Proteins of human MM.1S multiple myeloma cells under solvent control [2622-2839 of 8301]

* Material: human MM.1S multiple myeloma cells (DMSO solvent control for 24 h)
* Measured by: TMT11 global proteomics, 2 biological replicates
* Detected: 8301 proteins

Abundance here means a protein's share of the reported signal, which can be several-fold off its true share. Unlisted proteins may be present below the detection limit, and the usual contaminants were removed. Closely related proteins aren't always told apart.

{"gene": "ARHGAP27", "description": "Rho GTPase-activating protein 27", "share (%)": 0.011}
{"gene": "POLR1G", "description": "DNA-directed RNA polymerase I subunit RPA34", "share (%)": 0.011}
{"gene": "ARL3", "description": "ADP-ribosylation factor-like protein 3", "share (%)": 0.011}
{"gene": "PIKFYVE", "description": "1-phosphatidylinositol 3-phosphate 5-kinase", "share (%)": 0.011}
{"gene": "VPS51", "description": "Vacuolar protein sorting-associated protein 51 homolog", "share (%)": 0.011}
{"gene": "NDUFA5", "description": "NADH dehydrogenase [ubiquinone] 1 alpha subcomplex subunit 5", "share (%)": 0.011}
{"gene": "PPAN", "description": "Suppressor of SWI4 1 homolog", "share (%)": 0.011}
{"gene": "ARF4", "description": "ADP-ribosylation factor 4", "share (%)": 0.011}
{"gene": "TOM1", "description": "Target of Myb1 membrane trafficking protein", "share (%)": 0.011}
{"gene": "UBE2L6", "description": "Ubiquitin/ISG15-conjugating enzyme E2 L6", "share (%)": 0.011}
{"gene": "ASCC1", "description": "Activating signal cointegrator 1 complex subunit 1", "share (%)": 0.011}
{"gene": "UCK2", "description": "Uridine-cytidine kinase 2", "share (%)": 0.011}
{"gene": "CCDC6", "description": "Coiled-coil domain-containing protein 6", "share (%)": 0.011}
{"gene": "CCZ1/CCZ1B", "description": "Vacuolar fusion protein CCZ1 homolog", "share (%)": 0.011}
{"gene": "KEAP1", "description": "Kelch-like ECH-associated protein 1", "share (%)": 0.011}
{"gene": "ECH1", "description": "Delta(3,5)-Delta(2,4)-dienoyl-CoA isomerase, mitochondrial", "share (%)": 0.011}
{"gene": "PIGK", "description": "GPI-anchor transamidase", "share (%)": 0.011}
{"gene": "SLC25A1", "description": "Tricarboxylate transport protein, mitochondrial", "share (%)": 0.011}
{"gene": "MBD4", "description": "Methyl-CpG-binding domain protein 4", "share (%)": 0.011}
{"gene": "ERN1", "description": "Serine/threonine-protein kinase/endoribonuclease IRE1", "share (%)": 0.011}
{"gene": "TERF2", "description": "Telomeric repeat-binding factor 2", "share (%)": 0.011}
{"gene": "TBC1D23", "description": "TBC1 domain family member 23", "share (%)": 0.011}
{"gene": "SEPTIN10", "description": "Septin-10", "share (%)": 0.011}
{"gene": "SERPINB1", "description": "Leukocyte elastase inhibitor", "share (%)": 0.011}
{"gene": "MRPL47", "description": "Large ribosomal subunit protein uL29m", "share (%)": 0.011}
{"gene": "SENP3", "description": "Sentrin-specific protease 3", "share (%)": 0.011}
{"gene": "PRKRA", "description": "Interferon-inducible double-stranded RNA-dependent protein kinase activator A", "share (%)": 0.011}
{"gene": "JCHAIN", "description": "Immunoglobulin J chain", "share (%)": 0.011}
{"gene": "NUP37", "description": "Nucleoporin Nup37", "share (%)": 0.011}
{"gene": "TOP3B", "description": "DNA topoisomerase 3-beta-1", "share (%)": 0.011}
{"gene": "HERC4", "description": "Probable E3 ubiquitin-protein ligase HERC4", "share (%)": 0.011}
{"gene": "STOML2", "description": "Stomatin-like protein 2, mitochondrial", "share (%)": 0.011}
{"gene": "CLGN", "description": "Calmegin", "share (%)": 0.011}
{"gene": "PTCD1", "description": "Pentatricopeptide repeat-containing protein 1, mitochondrial", "share (%)": 0.011}
{"gene": "GORASP2", "description": "Golgi reassembly-stacking protein 2", "share (%)": 0.011}
{"gene": "OXSM", "description": "3-oxoacyl-[acyl-carrier-protein] synthase, mitochondrial", "share (%)": 0.011}
{"gene": "ARMC1", "description": "Armadillo repeat-containing protein 1", "share (%)": 0.011}
{"gene": "CWF19L2", "description": "CWF19-like protein 2", "share (%)": 0.011}
{"gene": "EXOSC9", "description": "Exosome complex component RRP45", "share (%)": 0.011}
{"gene": "TSC2", "description": "Tuberin", "share (%)": 0.011}
{"gene": "BUD31", "description": "Protein BUD31 homolog", "share (%)": 0.011}
{"gene": "PARVB", "description": "Beta-parvin", "share (%)": 0.011}
{"gene": "HOMER3", "description": "Homer protein homolog 3", "share (%)": 0.011}
{"gene": "SUZ12", "description": "Polycomb protein SUZ12", "share (%)": 0.011}
{"gene": "EIF2AK4", "description": "eIF-2-alpha kinase GCN2", "share (%)": 0.011}
{"gene": "SNAP23", "description": "Synaptosomal-associated protein 23", "share (%)": 0.011}
{"gene": "TRMT2A", "description": "tRNA (uracil-5-)-methyltransferase homolog A", "share (%)": 0.011}
{"gene": "HYCC1", "description": "Hyccin", "share (%)": 0.011}
{"gene": "PSMB3", "description": "Proteasome subunit beta type-3", "share (%)": 0.011}
{"gene": "CSRP1", "description": "Cysteine and glycine-rich protein 1", "share (%)": 0.011}
{"gene": "TBC1D5", "description": "TBC1 domain family member 5", "share (%)": 0.011}
{"gene": "RNASEH2A", "description": "Ribonuclease H2 subunit A", "share (%)": 0.011}
{"gene": "HIRA", "description": "Protein HIRA", "share (%)": 0.011}
{"gene": "ABHD10", "description": "Palmitoyl-protein thioesterase ABHD10, mitochondrial", "share (%)": 0.011}
{"gene": "PPP1R8", "description": "Nuclear inhibitor of protein phosphatase 1", "share (%)": 0.011}
{"gene": "SMARCB1", "description": "SWI/SNF-related matrix-associated actin-dependent regulator of chromatin subfamily B member 1", "share (%)": 0.011}
{"gene": "MIPEP", "description": "Mitochondrial intermediate peptidase", "share (%)": 0.011}
{"gene": "MIF", "description": "Macrophage migration inhibitory factor", "share (%)": 0.011}
{"gene": "VPS45", "description": "Vacuolar protein sorting-associated protein 45", "share (%)": 0.011}
{"gene": "NOL9", "description": "Polynucleotide 5'-hydroxyl-kinase NOL9", "share (%)": 0.011}
{"gene": "FAHD2A", "description": "Oxaloacetate tautomerase FAHD2A, mitochondrial", "share (%)": 0.011}
{"gene": "PCK2", "description": "Phosphoenolpyruvate carboxykinase [GTP], mitochondrial", "share (%)": 0.011}
{"gene": "PLCL2", "description": "Inactive phospholipase C-like protein 2", "share (%)": 0.011}
{"gene": "LRCH4", "description": "Leucine-rich repeat and calponin homology domain-containing protein 4", "share (%)": 0.011}
{"gene": "SNX17", "description": "Sorting nexin-17", "share (%)": 0.011}
{"gene": "PLK1", "description": "Serine/threonine-protein kinase PLK1", "share (%)": 0.011}
{"gene": "SEC14L1", "description": "SEC14-like protein 1", "share (%)": 0.011}
{"gene": "TCIRG1", "description": "V-type proton ATPase 116 kDa subunit a 3", "share (%)": 0.011}
{"gene": "ALDOC", "description": "Fructose-bisphosphate aldolase C", "share (%)": 0.011}
{"gene": "MAGT1", "description": "Dolichyl-diphosphooligosaccharide--protein glycosyltransferase subunit MAGT1", "share (%)": 0.011}
{"gene": "NENF", "description": "Neudesin", "share (%)": 0.011}
{"gene": "GNE", "description": "Bifunctional UDP-N-acetylglucosamine 2-epimerase/N-acetylmannosamine kinase", "share (%)": 0.011}
{"gene": "RFX5", "description": "DNA-binding protein RFX5", "share (%)": 0.011}
{"gene": "LENG8", "description": "Leukocyte receptor cluster member 8", "share (%)": 0.011}
{"gene": "LSR", "description": "Lipolysis-stimulated lipoprotein receptor", "share (%)": 0.011}
{"gene": "TIAL1", "description": "Nucleolysin TIAR", "share (%)": 0.011}
{"gene": "NCAPH2", "description": "Condensin-2 complex subunit H2", "share (%)": 0.011}
{"gene": "MTX1", "description": "Metaxin-1", "share (%)": 0.011}
{"gene": "SRSF5", "description": "Serine/arginine-rich splicing factor 5", "share (%)": 0.011}
{"gene": "RIOK2", "description": "Serine/threonine-protein kinase RIO2", "share (%)": 0.011}
{"gene": "SLC25A4", "description": "ADP/ATP translocase 1", "share (%)": 0.011}
{"gene": "TOLLIP", "description": "Toll-interacting protein", "share (%)": 0.011}
{"gene": "HCCS", "description": "Holocytochrome c-type synthase", "share (%)": 0.011}
{"gene": "DCAF7", "description": "DDB1- and CUL4-associated factor 7", "share (%)": 0.011}
{"gene": "ARIH2", "description": "E3 ubiquitin-protein ligase ARIH2", "share (%)": 0.011}
{"gene": "TJP1", "description": "Zona occludens protein 1", "share (%)": 0.011}
{"gene": "SMNDC1", "description": "Survival of motor neuron-related-splicing factor 30", "share (%)": 0.011}
{"gene": "HIRIP3", "description": "HIRA-interacting protein 3", "share (%)": 0.011}
{"gene": "VPS33B", "description": "Vacuolar protein sorting-associated protein 33B", "share (%)": 0.011}
{"gene": "CCNB1", "description": "G2/mitotic-specific cyclin-B1", "share (%)": 0.011}
{"gene": "INTS14", "description": "Integrator complex subunit 14", "share (%)": 0.011}
{"gene": "AIDA", "description": "Axin interactor, dorsalization-associated protein", "share (%)": 0.011}
{"gene": "COBLL1", "description": "Cordon-bleu protein-like 1", "share (%)": 0.011}
{"gene": "CHDH", "description": "Choline dehydrogenase, mitochondrial", "share (%)": 0.011}
{"gene": "AMPD2", "description": "AMP deaminase 2", "share (%)": 0.011}
{"gene": "DTL", "description": "Denticleless protein homolog", "share (%)": 0.011}
{"gene": "IRF2", "description": "Interferon regulatory factor 2", "share (%)": 0.011}
{"gene": "IMPA1", "description": "Inositol monophosphatase 1", "share (%)": 0.011}
{"gene": "RTF2", "description": "Replication termination factor 2", "share (%)": 0.011}
{"gene": "GEMIN4", "description": "Gem-associated protein 4", "share (%)": 0.011}
{"gene": "ZNRD2", "description": "Protein ZNRD2", "share (%)": 0.011}
{"gene": "YTHDF2", "description": "YTH domain-containing family protein 2", "share (%)": 0.011}
{"gene": "TEX10", "description": "Testis-expressed protein 10", "share (%)": 0.011}
{"gene": "HERC1", "description": "Probable E3 ubiquitin-protein ligase HERC1", "share (%)": 0.011}
{"gene": "CREBBP", "description": "CREB-binding protein", "share (%)": 0.011}
{"gene": "DAZAP1", "description": "DAZ-associated protein 1", "share (%)": 0.011}
{"gene": "CISD1", "description": "CDGSH iron-sulfur domain-containing protein 1", "share (%)": 0.011}
{"gene": "RCC1L", "description": "RCC1-like G exchanging factor-like protein", "share (%)": 0.011}
{"gene": "TRAPPC4", "description": "Trafficking protein particle complex subunit 4", "share (%)": 0.011}
{"gene": "SFXN2", "description": "Sideroflexin-2", "share (%)": 0.011}
{"gene": "NIPSNAP2", "description": "Protein NipSnap homolog 2", "share (%)": 0.011}
{"gene": "PCYT2", "description": "Ethanolamine-phosphate cytidylyltransferase", "share (%)": 0.011}
{"gene": "RABGEF1", "description": "Rab5 GDP/GTP exchange factor", "share (%)": 0.011}
{"gene": "ATP5F1D", "description": "ATP synthase F(1) complex subunit delta, mitochondrial", "share (%)": 0.011}
{"gene": "RBM33", "description": "RNA-binding protein 33", "share (%)": 0.011}
{"gene": "RETSAT", "description": "All-trans-retinol 13,14-reductase", "share (%)": 0.011}
{"gene": "HSF1", "description": "Heat shock factor protein 1", "share (%)": 0.011}
{"gene": "DSN1", "description": "Kinetochore-associated protein DSN1 homolog", "share (%)": 0.011}
{"gene": "TDRD3", "description": "Tudor domain-containing protein 3", "share (%)": 0.011}
{"gene": "YTHDC1", "description": "YTH domain-containing family protein", "share (%)": 0.011}
{"gene": "SELENOF", "description": "Selenoprotein F", "share (%)": 0.011}
{"gene": "CEP44", "description": "Centrosomal protein of 44 kDa", "share (%)": 0.011}
{"gene": "TRUB1", "description": "Pseudouridylate synthase TRUB1", "share (%)": 0.011}
{"gene": "ATP5PB", "description": "ATP synthase peripheral stalk subunit b, mitochondrial", "share (%)": 0.011}
{"gene": "PRDM1", "description": "PR domain zinc finger protein 1", "share (%)": 0.011}
{"gene": "HLA-DRA", "description": "HLA class II histocompatibility antigen, DR alpha chain", "share (%)": 0.011}
{"gene": "B4DLN1", "description": "Mitochondrial dicarboxylate carrier", "share (%)": 0.011}
{"gene": "TXN2", "description": "Thioredoxin, mitochondrial", "share (%)": 0.011}
{"gene": "CIR1", "description": "Corepressor interacting with RBPJ 1", "share (%)": 0.011}
{"gene": "RASSF5", "description": "Ras association domain-containing protein 5", "share (%)": 0.011}
{"gene": "MSTO1", "description": "Protein misato homolog 1", "share (%)": 0.011}
{"gene": "PIN4", "description": "Peptidyl-prolyl cis-trans isomerase NIMA-interacting 4", "share (%)": 0.011}
{"gene": "CSNK2B", "description": "Casein kinase II subunit beta", "share (%)": 0.011}
{"gene": "MLEC", "description": "Malectin", "share (%)": 0.011}
{"gene": "BLM", "description": "RecQ-like DNA helicase BLM", "share (%)": 0.011}
{"gene": "EHMT1", "description": "Histone-lysine N-methyltransferase EHMT1", "share (%)": 0.011}
{"gene": "WDR37", "description": "WD repeat-containing protein 37", "share (%)": 0.011}
{"gene": "TIPRL", "description": "TIP41-like protein", "share (%)": 0.011}
{"gene": "AGPAT5", "description": "1-acyl-sn-glycerol-3-phosphate acyltransferase epsilon", "share (%)": 0.011}
{"gene": "DDX49", "description": "Probable ATP-dependent RNA helicase DDX49", "share (%)": 0.011}
{"gene": "PHAX", "description": "Phosphorylated adapter RNA export protein", "share (%)": 0.011}
{"gene": "COQ8A", "description": "Atypical kinase COQ8A, mitochondrial", "share (%)": 0.011}
{"gene": "MAPK9", "description": "Mitogen-activated protein kinase 9", "share (%)": 0.011}
{"gene": "ERI1", "description": "3'-5' exoribonuclease 1", "share (%)": 0.011}
{"gene": "TXNDC12", "description": "Thioredoxin domain-containing protein 12", "share (%)": 0.011}
{"gene": "CGAS", "description": "Cyclic GMP-AMP synthase", "share (%)": 0.011}
{"gene": "ATAD1", "description": "Outer mitochondrial transmembrane helix translocase", "share (%)": 0.011}
{"gene": "ALDH3A2", "description": "Aldehyde dehydrogenase family 3 member A2", "share (%)": 0.011}
{"gene": "CBR3", "description": "Carbonyl reductase [NADPH] 3", "share (%)": 0.011}
{"gene": "NF2", "description": "Merlin", "share (%)": 0.011}
{"gene": "TMA16", "description": "Translation machinery-associated protein 16", "share (%)": 0.011}
{"gene": "ZWILCH", "description": "Protein zwilch homolog", "share (%)": 0.011}
{"gene": "AFG2B", "description": "ATPase family gene 2 protein homolog B", "share (%)": 0.011}
{"gene": "RP2", "description": "Protein XRP2", "share (%)": 0.011}
{"gene": "NUDCD1", "description": "NudC domain-containing protein 1", "share (%)": 0.011}
{"gene": "PPM1A", "description": "Protein phosphatase 1A", "share (%)": 0.011}
{"gene": "MRPL45", "description": "Large ribosomal subunit protein mL45", "share (%)": 0.011}
{"gene": "IRF2BP1", "description": "Interferon regulatory factor 2-binding protein 1", "share (%)": 0.011}
{"gene": "MAD2L1", "description": "Mitotic spindle assembly checkpoint protein MAD2A", "share (%)": 0.011}
{"gene": "PEX1", "description": "Peroxisomal ATPase PEX1", "share (%)": 0.011}
{"gene": "RBM8A", "description": "RNA-binding protein 8A", "share (%)": 0.011}
{"gene": "CCDC186", "description": "Coiled-coil domain-containing protein 186", "share (%)": 0.011}
{"gene": "AARSD1", "description": "Alanyl-tRNA editing protein Aarsd1", "share (%)": 0.011}
{"gene": "RIPK1", "description": "Receptor-interacting serine/threonine-protein kinase 1", "share (%)": 0.011}
{"gene": "ISY1", "description": "Pre-mRNA-splicing factor ISY1 homolog", "share (%)": 0.011}
{"gene": "VAPB", "description": "Vesicle-associated membrane protein-associated protein B/C", "share (%)": 0.011}
{"gene": "EPN1", "description": "Epsin-1", "share (%)": 0.011}
{"gene": "UHRF2", "description": "E3 ubiquitin-protein ligase UHRF2", "share (%)": 0.011}
{"gene": "VPS33A", "description": "Vacuolar protein sorting-associated protein 33A", "share (%)": 0.011}
{"gene": "SLC38A10", "description": "Solute carrier family 38 member 10", "share (%)": 0.011}
{"gene": "ISOC2", "description": "Isochorismatase domain-containing protein 2", "share (%)": 0.011}
{"gene": "PARG", "description": "Poly(ADP-ribose) glycohydrolase", "share (%)": 0.011}
{"gene": "POGLUT1", "description": "Protein O-glucosyltransferase 1", "share (%)": 0.011}
{"gene": "NLRP1", "description": "NACHT, LRR and PYD domains-containing protein 1", "share (%)": 0.01}
{"gene": "ITGB1", "description": "Integrin beta-1", "share (%)": 0.01}
{"gene": "TUBG1", "description": "Tubulin gamma-1 chain", "share (%)": 0.01}
{"gene": "ATP6V0A1", "description": "V-type proton ATPase 116 kDa subunit a 1", "share (%)": 0.01}
{"gene": "CGGBP1", "description": "CGG triplet repeat-binding protein 1", "share (%)": 0.01}
{"gene": "RABL3", "description": "Rab-like protein 3", "share (%)": 0.01}
{"gene": "GOPC", "description": "Golgi-associated PDZ and coiled-coil motif-containing protein", "share (%)": 0.01}
{"gene": "OBI1", "description": "ORC ubiquitin ligase 1", "share (%)": 0.01}
{"gene": "STIM1", "description": "Stromal interaction molecule 1", "share (%)": 0.01}
{"gene": "DPF2", "description": "Zinc finger protein ubi-d4", "share (%)": 0.01}
{"gene": "ATOX1", "description": "Copper transport protein ATOX1", "share (%)": 0.01}
{"gene": "MAP2K4", "description": "Dual specificity mitogen-activated protein kinase kinase 4", "share (%)": 0.01}
{"gene": "NRBP1", "description": "Nuclear receptor-binding protein", "share (%)": 0.01}
{"gene": "NFYC", "description": "Nuclear transcription factor Y subunit gamma", "share (%)": 0.01}
{"gene": "SLC1A5", "description": "Neutral amino acid transporter B(0)", "share (%)": 0.01}
{"gene": "PGLS", "description": "6-phosphogluconolactonase", "share (%)": 0.01}
{"gene": "UBE2Z", "description": "Ubiquitin-conjugating enzyme E2 Z", "share (%)": 0.01}
{"gene": "MAP2K7", "description": "Dual specificity mitogen-activated protein kinase kinase 7", "share (%)": 0.01}
{"gene": "MKLN1", "description": "Muskelin", "share (%)": 0.01}
{"gene": "MRPS31", "description": "Small ribosomal subunit protein mS31", "share (%)": 0.01}
{"gene": "SPAST", "description": "Spastin", "share (%)": 0.01}
{"gene": "COG1", "description": "Conserved oligomeric Golgi complex subunit 1", "share (%)": 0.01}
{"gene": "ADPRS", "description": "ADP-ribosylhydrolase ARH3", "share (%)": 0.01}
{"gene": "GNB1", "description": "Guanine nucleotide-binding protein G(I)/G(S)/G(T) subunit beta-1", "share (%)": 0.01}
{"gene": "IKBKG", "description": "NF-kappa-B essential modulator", "share (%)": 0.01}
{"gene": "BLVRB", "description": "Flavin reductase (NADPH)", "share (%)": 0.01}
{"gene": "DNAJC11", "description": "DnaJ homolog subfamily C member 11", "share (%)": 0.01}
{"gene": "NSRP1", "description": "Nuclear speckle splicing regulatory protein 1", "share (%)": 0.01}
{"gene": "PHKA1", "description": "Phosphorylase b kinase regulatory subunit alpha, skeletal muscle isoform", "share (%)": 0.01}
{"gene": "FASTKD2", "description": "FAST kinase domain-containing protein 2, mitochondrial", "share (%)": 0.01}
{"gene": "RPS20", "description": "Small ribosomal subunit protein uS10", "share (%)": 0.01}
{"gene": "UBQLN1", "description": "Ubiquilin-1", "share (%)": 0.01}
{"gene": "NCF1/NCF1B", "description": "Neutrophil cytosol factor 1", "share (%)": 0.01}
{"gene": "PSMB4", "description": "Proteasome subunit beta type-4", "share (%)": 0.01}
{"gene": "RPL38", "description": "Large ribosomal subunit protein eL38", "share (%)": 0.01}
{"gene": "SEC23A", "description": "Protein transport protein Sec23A", "share (%)": 0.01}
{"gene": "SRSF9", "description": "Serine/arginine-rich splicing factor 9", "share (%)": 0.01}
{"gene": "MFAP1", "description": "Microfibrillar-associated protein 1", "share (%)": 0.01}
{"gene": "FGD3", "description": "FYVE, RhoGEF and PH domain-containing protein 3", "share (%)": 0.01}
{"gene": "USP19", "description": "Ubiquitin carboxyl-terminal hydrolase 19", "share (%)": 0.01}
{"gene": "DDB2", "description": "DNA damage-binding protein 2", "share (%)": 0.01}
{"gene": "MFN1", "description": "Mitofusin-1", "share (%)": 0.01}
{"gene": "EFR3A", "description": "Protein EFR3 homolog A", "share (%)": 0.01}
{"gene": "SF3B6", "description": "Splicing factor 3B subunit 6", "share (%)": 0.01}
{"gene": "SETD3", "description": "Actin-histidine N-methyltransferase", "share (%)": 0.01}